STIP1 – Stress-induced-phosphoprotein 1 in Macaca fascicularis

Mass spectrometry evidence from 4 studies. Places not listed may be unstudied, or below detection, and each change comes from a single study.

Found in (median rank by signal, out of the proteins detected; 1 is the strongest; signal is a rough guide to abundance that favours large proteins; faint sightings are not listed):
spinal cord  #130 of 5200 (1 study)
cerebral cortex  #200 of 5300 (1 study)
liver  #770 of 4300 (1 study)
sperm  #590 of 1500 (1 study)

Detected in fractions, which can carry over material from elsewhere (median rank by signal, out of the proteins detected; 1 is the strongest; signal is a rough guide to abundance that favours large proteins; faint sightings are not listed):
cerebral cortex, synaptosomes  #160 of 7900 (1 study)